clint1a (Clathrin interactor 1) in Danio rerio

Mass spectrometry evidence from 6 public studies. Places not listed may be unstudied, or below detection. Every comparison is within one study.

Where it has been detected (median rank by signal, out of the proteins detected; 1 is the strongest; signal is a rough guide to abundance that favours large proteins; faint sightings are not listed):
* liver: no. 1800 of 5200 (1 study)
* PAC2 cells: no. 2200 of 6400 (1 study)
* ventricle: no. 2100 of 5000 (1 study)
* atrium: no. 2200 of 5300 (1 study)
* sperm: no. 2400 of 4700 (1 study)
* larva: no. 2700 of 6000 (1 study)
* larval trunk: no. 3000 of 5700 (1 study)

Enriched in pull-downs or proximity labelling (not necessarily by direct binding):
* AHA-labeled (4 mM, 48 h) vs unlabeled control — BONCAT (DBCO-agarose click) pull-downs from whole zebrafish larvae — 9.3× (n=3)